## TEX14, Inactive serine/threonine-protein kinase TEX14 in Homo sapiens [Q8IWB6]

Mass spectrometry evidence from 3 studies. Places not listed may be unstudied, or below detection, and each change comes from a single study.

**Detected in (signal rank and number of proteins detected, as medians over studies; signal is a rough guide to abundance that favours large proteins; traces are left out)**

* testis: rank 1100 of 5700 (1 study)
* COR-L24 cells: rank 4500 of 8500 (1 study)

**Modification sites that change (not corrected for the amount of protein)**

* S1385 and/or S1389 phosphorylation (Q8IWB6): USP7 inhibitor (2 h) vs untreated, in human retinal pigment epithelial cells: 1.6-fold higher (n=3)